Danio rerio ppcs (Phosphopantothenate--cysteine ligase)

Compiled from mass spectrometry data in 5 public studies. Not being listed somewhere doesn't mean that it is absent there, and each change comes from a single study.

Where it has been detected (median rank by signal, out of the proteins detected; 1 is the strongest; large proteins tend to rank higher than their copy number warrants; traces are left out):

* ventricle	rank 1500 of 5000 (1 study)
* PAC2 cells	rank 2100 of 6400 (1 study)
* atrium	rank 2000 of 5300 (1 study)
* liver	rank 2800 of 5200 (1 study)
* larva	rank 3400 of 6000 (1 study)
* larval trunk	rank 4000 of 5700 (1 study)

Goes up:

* day 18 (early stationary phase) vs day 7 (mid-exponential phase), in zebrafish PAC2 embryonic cell line cultured cells: 1.5x (n=3)